# Arabidopsis thaliana At3g10020 (HYPOXIA RESPONSE UNKNOWN PROTEIN 26)

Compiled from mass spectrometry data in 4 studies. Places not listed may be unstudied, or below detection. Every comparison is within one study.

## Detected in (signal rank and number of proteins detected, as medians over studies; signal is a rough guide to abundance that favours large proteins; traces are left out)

  dry seed [#210 of 2800 (1 study)]
  seedling [#2700 of 5700 (2 studies, 2400 to 3100)]

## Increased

  Arabidopsis thaliana Col-0 plants; carbon starvation vs control with carbon: 42-fold (n=4)
  Arabidopsis thaliana plants; carbon starvation vs control with carbon, in atg5 knockout: 9.4-fold (n=4)
  Arabidopsis thaliana plants; carbon starvation vs control with carbon, in atg7 knockout: 23-fold (n=4)
  Arabidopsis thaliana plants; carbon starvation vs control with carbon, in atg8 nine-gene mutant: 19-fold (n=4)

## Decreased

  dry seeds of Arabidopsis thaliana; YFP-AFP2 overexpression vs dwa1 dwa2 double mutant, both in dwa1 dwa2 background: 1.7-fold (n=3)
  whole seedlings of Arabidopsis thaliana Col-0 grown 3 days in the dark; 8 h white light vs 0 h (etiolated): 1.8-fold (n=3)
  whole seedlings of Arabidopsis thaliana Col-0 grown 3 days in the dark; 48 h white light vs 0 h (etiolated): 3.1-fold (n=3)
  whole seedlings of Arabidopsis thaliana Col-0 grown 3 days in the dark; 72 h white light vs 0 h (etiolated): 2.1-fold (n=3)
  whole seedlings of Arabidopsis thaliana Col-0 grown 3 days in the dark; 96 h white light vs 0 h (etiolated): 2.8-fold (n=3)
  Arabidopsis thaliana Col-0 plants; nitrogen starvation vs control with nitrogen: 5.8-fold (n=4)
  Arabidopsis thaliana plants; nitrogen starvation vs control with nitrogen, in atg5 knockout: 10-fold (n=4)
  Arabidopsis thaliana plants; nitrogen starvation vs control with nitrogen, in atg7 knockout: quantified only in atg7 control (n=4)
  Arabidopsis thaliana plants; nitrogen starvation vs control with nitrogen, in atg8 nine-gene mutant: 2.7-fold (n=4)